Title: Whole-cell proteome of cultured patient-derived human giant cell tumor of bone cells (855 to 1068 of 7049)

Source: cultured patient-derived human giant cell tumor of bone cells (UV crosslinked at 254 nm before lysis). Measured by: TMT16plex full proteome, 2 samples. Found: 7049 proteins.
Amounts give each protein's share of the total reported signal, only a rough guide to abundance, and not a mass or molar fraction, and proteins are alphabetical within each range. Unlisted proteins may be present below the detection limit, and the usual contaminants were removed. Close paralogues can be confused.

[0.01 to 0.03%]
{"Gene": "ACOT7", "Protein id": "O00154", "Protein name": "Cytosolic acyl coenzyme A thioester hydrolase"}
{"Gene": "ACSL3", "Protein id": "O95573", "Protein name": "Fatty acid CoA ligase Acsl3"}
{"Gene": "AKR1A1", "Protein id": "P14550", "Protein name": "Aldo-keto reductase family 1 member A1"}
{"Gene": "ALDH18A1", "Protein id": "P54886", "Protein name": "Delta-1-pyrroline-5-carboxylate synthase"}
{"Gene": "API5", "Protein id": "Q9BZZ5", "Protein name": "Apoptosis inhibitor 5"}
{"Gene": "ARHGAP29", "Protein id": "Q52LW3", "Protein name": "Rho GTPase-activating protein 29"}
{"Gene": "ARPC4-TTLL3", "Protein id": "F8WCF6", "Protein name": "Actin-related protein 2/3 complex subunit 4"}
{"Gene": "ARPC5", "Protein id": "O15511", "Protein name": "Actin-related protein 2/3 complex subunit 5"}
{"Gene": "ARPC5L", "Protein id": "Q9BPX5", "Protein name": "Actin-related protein 2/3 complex subunit 5-like protein"}
{"Gene": "BCAT1", "Protein id": "P54687", "Protein name": "Branched-chain-amino-acid aminotransferase, cytosolic"}
{"Gene": "BLMH", "Protein id": "Q13867", "Protein name": "Bleomycin hydrolase"}
{"Gene": "BOP1", "Protein id": "Q14137", "Protein name": "Ribosome biogenesis protein BOP1"}
{"Gene": "BTAF1", "Protein id": "A0A0A0MTH9", "Protein name": "TATA-binding protein-associated factor 172"}
{"Gene": "BTF3", "Protein id": "P20290", "Protein name": "Transcription factor BTF3"}
{"Gene": "CACYBP", "Protein id": "Q9HB71", "Protein name": "Calcyclin-binding protein"}
{"Gene": "CAT", "Protein id": "P04040", "Protein name": "Catalase"}
{"Gene": "CCAR1", "Protein id": "Q8IX12", "Protein name": "Cell division cycle and apoptosis regulator protein 1"}
{"Gene": "CCDC25", "Protein id": "Q86WR0", "Protein name": "Coiled-coil domain-containing protein 25"}
{"Gene": "CEP170", "Protein id": "Q5SW79", "Protein name": "Centrosomal protein of 170 kDa"}
{"Gene": "CHMP1A", "Protein id": "F8VUA2", "Protein name": "Charged multivesicular body protein 1a"}
{"Gene": "CIT", "Protein id": "O14578", "Protein name": "Citron Rho-interacting kinase"}
{"Gene": "CLASP2", "Protein id": "E7ERI8", "Protein name": "CLIP-associating protein 2"}
{"Gene": "CLIP2", "Protein id": "Q9UDT6", "Protein name": "CAP-Gly domain-containing linker protein 2"}
{"Gene": "CNN2", "Protein id": "B4DDF4", "Protein name": "Calponin"}
{"Gene": "COTL1", "Protein id": "Q14019", "Protein name": "Coactosin-like protein"}
{"Gene": "CPSF1", "Protein id": "Q10570", "Protein name": "Cleavage and polyadenylation specificity factor subunit 1"}
{"Gene": "CRABP2", "Protein id": "P29373", "Protein name": "Cellular retinoic acid-binding protein 2"}
{"Gene": "CSRP1", "Protein id": "P21291", "Protein name": "Cysteine and glycine-rich protein 1"}
{"Gene": "CSTF3", "Protein id": "Q12996", "Protein name": "Cleavage stimulation factor subunit 3"}
{"Gene": "CTR9", "Protein id": "Q6PD62", "Protein name": "RNA polymerase-associated protein CTR9 homolog"}
{"Gene": "DDX24", "Protein id": "G3V529", "Protein name": "ATP-dependent RNA helicase DDX24"}
{"Gene": "DDX47", "Protein id": "Q9H0S4", "Protein name": "Probable ATP-dependent RNA helicase DDX47"}
{"Gene": "DHFR", "Protein id": "P00374", "Protein name": "Dihydrofolate reductase"}
{"Gene": "DLD", "Protein id": "P09622", "Protein name": "Dihydrolipoyl dehydrogenase, mitochondrial"}
{"Gene": "DOCK1", "Protein id": "A0A096LNH6", "Protein name": "Dedicator of cytokinesis protein 1"}
{"Gene": "DRG1", "Protein id": "Q9Y295", "Protein name": "Developmentally-regulated GTP-binding protein 1"}
{"Gene": "ECH1", "Protein id": "Q13011", "Protein name": "Delta(3,5)-Delta(2,4)-dienoyl-CoA isomerase, mitochondrial"}
{"Gene": "EFL1", "Protein id": "Q7Z2Z2", "Protein name": "Elongation factor-like GTPase 1"}
{"Gene": "EGFR", "Protein id": "P00533", "Protein name": "Epidermal growth factor receptor"}
{"Gene": "EIF2B1", "Protein id": "Q14232", "Protein name": "Translation initiation factor eIF2B subunit alpha"}
{"Gene": "EIF3M", "Protein id": "Q7L2H7", "Protein name": "Eukaryotic translation initiation factor 3 subunit M"}
{"Gene": "EIF4G3", "Protein id": "A0A0U1RQK7", "Protein name": "Eukaryotic translation initiation factor 4 gamma 3"}
{"Gene": "EPS15L1", "Protein id": "M0QY01", "Protein name": "Epidermal growth factor receptor substrate 15-like 1"}
{"Gene": "ERBIN", "Protein id": "Q96RT1", "Protein name": "Erbin"}
{"Gene": "ERC1", "Protein id": "Q8IUD2", "Protein name": "ELKS/Rab6-interacting/CAST family member 1"}
{"Gene": "ERLIN2", "Protein id": "E5RHW4", "Protein name": "Erlin-2"}
{"Gene": "ERO1A", "Protein id": "Q96HE7", "Protein name": "ERO1-like protein alpha"}
{"Gene": "EXOC2", "Protein id": "Q96KP1", "Protein name": "Exocyst complex component 2"}
{"Gene": "FXR1", "Protein id": "P51114", "Protein name": "RNA-binding protein FXR1"}
{"Gene": "G3V599", "Protein id": "G3V599", "Protein name": "Melanoma inhibitory activity protein 2"}
{"Gene": "GBE1", "Protein id": "Q04446", "Protein name": "1,4-alpha-glucan-branching enzyme"}
{"Gene": "GGH", "Protein id": "Q92820", "Protein name": "Gamma-glutamyl hydrolase"}
{"Gene": "GMDS", "Protein id": "O60547", "Protein name": "GDP-mannose 4,6 dehydratase"}
{"Gene": "GNE", "Protein id": "Q9Y223", "Protein name": "Bifunctional UDP-N-acetylglucosamine 2-epimerase/N-acetylmannosamine kinase"}
{"Gene": "GPS1", "Protein id": "A0A096LP07", "Protein name": "COP9 signalosome complex subunit 1"}
{"Gene": "GRPEL1", "Protein id": "Q9HAV7", "Protein name": "GrpE protein homolog 1, mitochondrial"}
{"Gene": "GSPT1", "Protein id": "P15170", "Protein name": "Eukaryotic peptide chain release factor GTP-binding subunit ERF3A"}
{"Gene": "GSTK1", "Protein id": "Q9Y2Q3", "Protein name": "Glutathione S-transferase kappa 1"}
{"Gene": "HAT1", "Protein id": "O14929", "Protein name": "Histone acetyltransferase type B catalytic subunit"}
{"Gene": "HDGF", "Protein id": "P51858", "Protein name": "Hepatoma-derived growth factor"}
{"Gene": "HEXIM1", "Protein id": "O94992", "Protein name": "Protein HEXIM1"}
{"Gene": "HLA-A", "Protein id": "P04439", "Protein name": "HLA class I histocompatibility antigen, A alpha chain"}
{"Gene": "HNRNPD", "Protein id": "Q14103", "Protein name": "Heterogeneous nuclear ribonucleoprotein D0"}
{"Gene": "HNRNPDL", "Protein id": "A0A087WUK2", "Protein name": "Heterogeneous nuclear ribonucleoprotein D-like"}
{"Gene": "HNRNPH1", "Protein id": "G8JLB6", "Protein name": "Heterogeneous nuclear ribonucleoprotein H"}
{"Gene": "HNRNPH3", "Protein id": "P31942", "Protein name": "Heterogeneous nuclear ribonucleoprotein H3"}
{"Gene": "HSD17B12", "Protein id": "Q53GQ0", "Protein name": "Very-long-chain 3-oxoacyl-CoA reductase"}
{"Gene": "IDH1", "Protein id": "O75874", "Protein name": "Isocitrate dehydrogenase [NADP] cytoplasmic"}
{"Gene": "ILK", "Protein id": "A0A0A0MTH3", "Protein name": "Integrin-linked protein kinase"}
{"Gene": "ITGA2", "Protein id": "E7ESP4", "Protein name": "Integrin alpha-2"}
{"Gene": "JUP", "Protein id": "P14923", "Protein name": "Junction plakoglobin"}
{"Gene": "KIF2A", "Protein id": "O00139", "Protein name": "Kinesin-like protein KIF2A"}
{"Gene": "LARP7", "Protein id": "Q4G0J3", "Protein name": "La-related protein 7"}
{"Gene": "LBR", "Protein id": "Q14739", "Protein name": "Delta(14)-sterol reductase LBR"}
{"Gene": "LETM1", "Protein id": "O95202", "Protein name": "Mitochondrial proton/calcium exchanger protein"}
{"Gene": "LIG1", "Protein id": "F5GZ28", "Protein name": "DNA ligase"}
{"Gene": "LRBA", "Protein id": "P50851", "Protein name": "Lipopolysaccharide-responsive and beige-like anchor protein"}
{"Gene": "LRRC47", "Protein id": "Q8N1G4", "Protein name": "Leucine-rich repeat-containing protein 47"}
{"Gene": "MAPK1", "Protein id": "P28482", "Protein name": "Mitogen-activated protein kinase 1"}
{"Gene": "MAPRE1", "Protein id": "Q15691", "Protein name": "Microtubule-associated protein RP/EB family member 1"}
{"Gene": "MESD", "Protein id": "Q14696", "Protein name": "LRP chaperone MESD"}
{"Gene": "MRE11A", "Protein id": "F8W7U8", "Protein name": "Double-strand break repair protein MRE11A"}
{"Gene": "MRPL17", "Protein id": "Q9NRX2", "Protein name": "Large ribosomal subunit protein bL17m"}
{"Gene": "MTA2", "Protein id": "O94776", "Protein name": "Metastasis-associated protein MTA2"}
{"Gene": "MYO1B", "Protein id": "E9PDF6", "Protein name": "Unconventional myosin-Ib"}
{"Gene": "NANS", "Protein id": "Q9NR45", "Protein name": "N-acetylneuraminate-9-phosphate synthase"}
{"Gene": "NAP1L4", "Protein id": "Q99733", "Protein name": "Nucleosome assembly protein 1-like 4"}
{"Gene": "NAPG", "Protein id": "Q99747", "Protein name": "Gamma-soluble NSF attachment protein"}
{"Gene": "NDUFS2", "Protein id": "O75306", "Protein name": "NADH dehydrogenase [ubiquinone] iron-sulfur protein 2, mitochondrial"}
{"Gene": "NFKB2", "Protein id": "Q00653", "Protein name": "Nuclear factor NF-kappa-B p100 subunit"}
{"Gene": "NIFK", "Protein id": "Q9BYG3", "Protein name": "MKI67 FHA domain-interacting nucleolar phosphoprotein"}
{"Gene": "NLN", "Protein id": "Q9BYT8", "Protein name": "Neurolysin, mitochondrial"}
{"Gene": "NOC3L", "Protein id": "Q8WTT2", "Protein name": "Nucleolar complex protein 3 homolog"}
{"Gene": "NOP56", "Protein id": "O00567", "Protein name": "Nucleolar protein 56"}
{"Gene": "NUDT5", "Protein id": "A6NFX8", "Protein name": "ADP-sugar pyrophosphatase"}
{"Gene": "NUFIP2", "Protein id": "Q7Z417", "Protein name": "FMR1-interacting protein NUFIP2"}
{"Gene": "NUP107", "Protein id": "P57740", "Protein name": "Nuclear pore complex protein Nup107"}
{"Gene": "NUP54", "Protein id": "Q7Z3B4", "Protein name": "Nucleoporin p54"}
{"Gene": "NXF1", "Protein id": "Q9UBU9", "Protein name": "Nuclear RNA export factor 1"}
{"Gene": "OAT", "Protein id": "P04181", "Protein name": "Ornithine aminotransferase, mitochondrial"}
{"Gene": "P4HA1", "Protein id": "P13674", "Protein name": "Prolyl 4-hydroxylase subunit alpha-1"}
{"Gene": "PAPSS2", "Protein id": "O95340", "Protein name": "Bifunctional 3'-phosphoadenosine 5'-phosphosulfate synthase 2"}
{"Gene": "PCK2", "Protein id": "H0YM31", "Protein name": "Phosphoenolpyruvate carboxykinase"}
{"Gene": "PDCD10", "Protein id": "C9J5C3", "Protein name": "Programmed cell death protein 10"}
{"Gene": "PDHA1", "Protein id": "P08559", "Protein name": "Pyruvate dehydrogenase E1 component subunit alpha, somatic form, mitochondrial"}
{"Gene": "PDS5B", "Protein id": "Q9NTI5", "Protein name": "Sister chromatid cohesion protein PDS5 homolog B"}
{"Gene": "PEPD", "Protein id": "P12955", "Protein name": "Xaa-Pro dipeptidase"}
{"Gene": "PFKM", "Protein id": "P08237", "Protein name": "ATP-dependent 6-phosphofructokinase, muscle type"}
{"Gene": "PGAM5", "Protein id": "Q96HS1", "Protein name": "Serine/threonine-protein phosphatase PGAM5, mitochondrial"}
{"Gene": "PHLDB1", "Protein id": "Q86UU1", "Protein name": "Pleckstrin homology-like domain family B member 1"}
{"Gene": "PITPNB", "Protein id": "P48739", "Protein name": "Phosphatidylinositol transfer protein beta isoform"}
{"Gene": "PKN2", "Protein id": "Q16513", "Protein name": "Serine/threonine-protein kinase N2"}
{"Gene": "POLA1", "Protein id": "A0A087WU64", "Protein name": "DNA polymerase"}
{"Gene": "POLDIP3", "Protein id": "Q9BY77", "Protein name": "Polymerase delta-interacting protein 3"}
{"Gene": "POLR1A", "Protein id": "O95602", "Protein name": "DNA-directed RNA polymerase I subunit RPA1"}
{"Gene": "PPP1R13L", "Protein id": "Q8WUF5", "Protein name": "RelA-associated inhibitor"}
{"Gene": "PPP3CA", "Protein id": "Q08209", "Protein name": "Protein phosphatase 3 catalytic subunit alpha"}
{"Gene": "PRIM1", "Protein id": "P49642", "Protein name": "DNA primase small subunit"}
{"Gene": "PRPF31", "Protein id": "Q8WWY3", "Protein name": "U4/U6 small nuclear ribonucleoprotein Prp31"}
{"Gene": "PRPF4", "Protein id": "O43172", "Protein name": "U4/U6 small nuclear ribonucleoprotein Prp4"}
{"Gene": "PRPF40A", "Protein id": "O75400", "Protein name": "Pre-mRNA-processing factor 40 homolog A"}
{"Gene": "PSMA3", "Protein id": "G3V4X5", "Protein name": "Proteasome subunit alpha type-3"}
{"Gene": "PSMA7", "Protein id": "O14818", "Protein name": "Proteasome subunit alpha type-7"}
{"Gene": "PSMB2", "Protein id": "P49721", "Protein name": "Proteasome subunit beta type-2"}
{"Gene": "PSMB3", "Protein id": "A0A087WUL2", "Protein name": "Proteasome subunit beta type-3"}
{"Gene": "PSMD5", "Protein id": "Q16401", "Protein name": "26S proteasome non-ATPase regulatory subunit 5"}
{"Gene": "PSMD8", "Protein id": "P48556", "Protein name": "26S proteasome non-ATPase regulatory subunit 8"}
{"Gene": "PSME4", "Protein id": "Q14997", "Protein name": "Proteasome activator complex subunit 4"}
{"Gene": "PTCD3", "Protein id": "Q96EY7", "Protein name": "Small ribosomal subunit protein mS39"}
{"Gene": "PTPN1", "Protein id": "P18031", "Protein name": "Tyrosine-protein phosphatase non-receptor type 1"}
{"Gene": "PUM1", "Protein id": "Q14671", "Protein name": "Pumilio homolog 1"}
{"Gene": "QARS", "Protein id": "B4DDN1", "Protein name": "Glutamine--tRNA ligase"}
{"Gene": "QARS1", "Protein id": "P47897", "Protein name": "Glutamine--tRNA ligase"}
{"Gene": "RAB8A", "Protein id": "P61006", "Protein name": "Ras-related protein Rab-8A"}
{"Gene": "RANBP1", "Protein id": "P43487", "Protein name": "Ran-specific GTPase-activating protein"}
{"Gene": "RBM12B", "Protein id": "Q8IXT5", "Protein name": "RNA-binding protein 12B"}
{"Gene": "RBM39", "Protein id": "Q14498", "Protein name": "RNA-binding protein 39"}
{"Gene": "RBMX", "Protein id": "P38159", "Protein name": "RNA-binding motif protein, X chromosome"}
{"Gene": "RFC5", "Protein id": "P40937", "Protein name": "Replication factor C subunit 5"}
{"Gene": "RIC8A", "Protein id": "Q9NPQ8", "Protein name": "Chaperone Ric-8A"}
{"Gene": "RNF20", "Protein id": "Q5VTR2", "Protein name": "E3 ubiquitin-protein ligase BRE1A"}
{"Gene": "RO60", "Protein id": "P10155", "Protein name": "RNA-binding protein RO60"}
{"Gene": "RPF2", "Protein id": "Q9H7B2", "Protein name": "Ribosome production factor 2 homolog"}
{"Gene": "RPL21", "Protein id": "P46778", "Protein name": "Large ribosomal subunit protein eL21"}
{"Gene": "RPL24", "Protein id": "P83731", "Protein name": "Large ribosomal subunit protein eL24"}
{"Gene": "RPL35A", "Protein id": "P18077", "Protein name": "Large ribosomal subunit protein eL33"}
{"Gene": "RPL38", "Protein id": "P63173", "Protein name": "Large ribosomal subunit protein eL38"}
{"Gene": "RPS11", "Protein id": "P62280", "Protein name": "Small ribosomal subunit protein uS17"}
{"Gene": "RPS6", "Protein id": "P62753", "Protein name": "Small ribosomal subunit protein eS6"}
{"Gene": "RPS6KA3", "Protein id": "P51812", "Protein name": "Ribosomal protein S6 kinase alpha-3"}
{"Gene": "RRS1", "Protein id": "Q15050", "Protein name": "Ribosome biogenesis regulatory protein homolog"}
{"Gene": "RSL1D1", "Protein id": "O76021", "Protein name": "Ribosomal L1 domain-containing protein 1"}
{"Gene": "SACM1L", "Protein id": "Q9NTJ5", "Protein name": "Phosphatidylinositol-3-phosphatase SAC1"}
{"Gene": "SAFB", "Protein id": "Q15424", "Protein name": "Scaffold attachment factor B1"}
{"Gene": "SART1", "Protein id": "O43290", "Protein name": "U4/U6.U5 tri-snRNP-associated protein 1"}
{"Gene": "SCFD1", "Protein id": "Q8WVM8", "Protein name": "Sec1 family domain-containing protein 1"}
{"Gene": "SEC24C", "Protein id": "P53992", "Protein name": "Protein transport protein Sec24C"}
{"Gene": "SERPINB1", "Protein id": "P30740", "Protein name": "Leukocyte elastase inhibitor"}
{"Gene": "SF1", "Protein id": "H7C561", "Protein name": "Splicing factor 1"}
{"Gene": "SF3B6", "Protein id": "Q9Y3B4", "Protein name": "Splicing factor 3B subunit 6"}
{"Gene": "SFN", "Protein id": "P31947", "Protein name": "14-3-3 protein sigma"}
{"Gene": "SFXN1", "Protein id": "Q9H9B4", "Protein name": "Sideroflexin-1"}
{"Gene": "SH3GL1", "Protein id": "Q99961", "Protein name": "Endophilin-A2"}
{"Gene": "SH3KBP1", "Protein id": "Q5JPT2", "Protein name": "SH3 domain-containing kinase-binding protein 1"}
{"Gene": "SKIC2", "Protein id": "Q15477", "Protein name": "Superkiller complex protein 2"}
{"Gene": "SKIC3", "Protein id": "Q6PGP7", "Protein name": "Superkiller complex protein 3"}
{"Gene": "SLK", "Protein id": "Q9H2G2", "Protein name": "STE20-like serine/threonine-protein kinase"}
{"Gene": "SNX2", "Protein id": "O60749", "Protein name": "Sorting nexin-2"}
{"Gene": "SPATS2L", "Protein id": "Q9NUQ6", "Protein name": "SPATS2-like protein"}
{"Gene": "SPCS2", "Protein id": "A0A087WUC6", "Protein name": "Signal peptidase complex subunit 2"}
{"Gene": "SRRM2", "Protein id": "Q9UQ35", "Protein name": "Serine/arginine repetitive matrix protein 2"}
{"Gene": "SRSF3", "Protein id": "P84103", "Protein name": "Serine/arginine-rich splicing factor 3"}
{"Gene": "STOM", "Protein id": "P27105", "Protein name": "Stomatin"}
{"Gene": "SUCLA2", "Protein id": "Q9P2R7", "Protein name": "Succinate--CoA ligase [ADP-forming] subunit beta, mitochondrial"}
{"Gene": "SUPT6H", "Protein id": "Q7KZ85", "Protein name": "Transcription elongation factor SPT6"}
{"Gene": "SYNE1", "Protein id": "Q8NF91", "Protein name": "Nesprin-1"}
{"Gene": "TBC1D5", "Protein id": "Q92609", "Protein name": "TBC1 domain family member 5"}
{"Gene": "TBRG4", "Protein id": "Q969Z0", "Protein name": "FAST kinase domain-containing protein 4"}
{"Gene": "TCERG1", "Protein id": "O14776", "Protein name": "Transcription elongation regulator 1"}
{"Gene": "TFB2M", "Protein id": "Q9H5Q4", "Protein name": "Dimethyladenosine transferase 2, mitochondrial"}
{"Gene": "THOC1", "Protein id": "A0A087WWS1", "Protein name": "THO complex subunit 1"}
{"Gene": "THOC2", "Protein id": "Q8NI27", "Protein name": "THO complex subunit 2"}
{"Gene": "THOP1", "Protein id": "P52888", "Protein name": "Thimet oligopeptidase"}
{"Gene": "TMED2", "Protein id": "F5GX39", "Protein name": "Transmembrane emp24 domain-containing protein 2"}
{"Gene": "TMOD3", "Protein id": "Q9NYL9", "Protein name": "Tropomodulin-3"}
{"Gene": "TNPO1", "Protein id": "Q92973", "Protein name": "Transportin-1"}
{"Gene": "TP53I3", "Protein id": "Q53FA7", "Protein name": "Quinone oxidoreductase PIG3"}
{"Gene": "TPM1", "Protein id": "P09493", "Protein name": "Tropomyosin alpha-1 chain"}
{"Gene": "TRIP10", "Protein id": "Q15642", "Protein name": "Cdc42-interacting protein 4"}
{"Gene": "TRIP11", "Protein id": "Q15643", "Protein name": "Thyroid receptor-interacting protein 11"}
{"Gene": "TRMT10C", "Protein id": "Q7L0Y3", "Protein name": "tRNA methyltransferase 10 homolog C"}
{"Gene": "TRNT1", "Protein id": "Q96Q11", "Protein name": "CCA tRNA nucleotidyltransferase 1, mitochondrial"}
{"Gene": "TUBGCP3", "Protein id": "Q96CW5", "Protein name": "Gamma-tubulin complex component 3"}
{"Gene": "TXLNA", "Protein id": "P40222", "Protein name": "Alpha-taxilin"}
{"Gene": "UBR5", "Protein id": "O95071", "Protein name": "E3 ubiquitin-protein ligase UBR5"}
{"Gene": "USP10", "Protein id": "Q14694", "Protein name": "Ubiquitin carboxyl-terminal hydrolase 10"}
{"Gene": "UTP15", "Protein id": "Q8TED0", "Protein name": "U3 small nucleolar RNA-associated protein 15 homolog"}
{"Gene": "UTP6", "Protein id": "Q9NYH9", "Protein name": "U3 small nucleolar RNA-associated protein 6 homolog"}
{"Gene": "VDAC3", "Protein id": "Q9Y277", "Protein name": "Non-selective voltage-gated ion channel VDAC3"}
{"Gene": "WAPL", "Protein id": "Q7Z5K2", "Protein name": "Wings apart-like protein homolog"}
{"Gene": "WBP11", "Protein id": "Q9Y2W2", "Protein name": "WW domain-binding protein 11"}
{"Gene": "WDR12", "Protein id": "Q9GZL7", "Protein name": "Ribosome biogenesis protein WDR12"}
{"Gene": "WDR18", "Protein id": "A0A0A0MQU0", "Protein name": "WD repeat-containing protein 18"}
{"Gene": "WDR3", "Protein id": "Q9UNX4", "Protein name": "WD repeat-containing protein 3"}
{"Gene": "WDR36", "Protein id": "Q8NI36", "Protein name": "WD repeat-containing protein 36"}
{"Gene": "WDR43", "Protein id": "Q15061", "Protein name": "WD repeat-containing protein 43"}
{"Gene": "WNK1", "Protein id": "F5GWT4", "Protein name": "Serine/threonine-protein kinase WNK1"}
{"Gene": "XPOT", "Protein id": "O43592", "Protein name": "Exportin-T"}
{"Gene": "YLPM1", "Protein id": "P49750", "Protein name": "YLP motif-containing protein 1"}
{"Gene": "YWHAH", "Protein id": "Q04917", "Protein name": "14-3-3 protein eta"}
{"Gene": "ZC3H15", "Protein id": "Q8WU90", "Protein name": "Zinc finger CCCH domain-containing protein 15"}
{"Gene": "ZFR", "Protein id": "Q96KR1", "Protein name": "Zinc finger RNA-binding protein"}
{"Gene": "ZMYND8", "Protein id": "Q9ULU4", "Protein name": "MYND-type zinc finger-containing chromatin reader ZMYND8"}
{"Gene": "ZNF622", "Protein id": "Q969S3", "Protein name": "Cytoplasmic 60S subunit biogenesis factor ZNF622"}